## Toxoplasma gondii Uncharacterized protein (TGGT1_215380) [transcript=TGGT1_215380-t26_1]

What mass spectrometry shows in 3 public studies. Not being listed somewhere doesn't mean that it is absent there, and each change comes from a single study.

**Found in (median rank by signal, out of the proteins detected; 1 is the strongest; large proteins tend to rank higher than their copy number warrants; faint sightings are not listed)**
tachyzoites: rank 2100 of 4800 (2 studies, 1900 to 2200)

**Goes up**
iron depletion (deferoxamine) vs control, in Toxoplasma gondii GT1 tachyzoites purified from infected human foreskin fibroblast cultures: 1.5x (n=3)

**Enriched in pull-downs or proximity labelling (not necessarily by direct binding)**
CRMPB-TurboID biotinylation vs untagged control, in streptavidin pull-downs from extracellular Toxoplasma gondii RH tachyzoites after biotin labelling: quantified only in CRMPB-TurboID (n=2)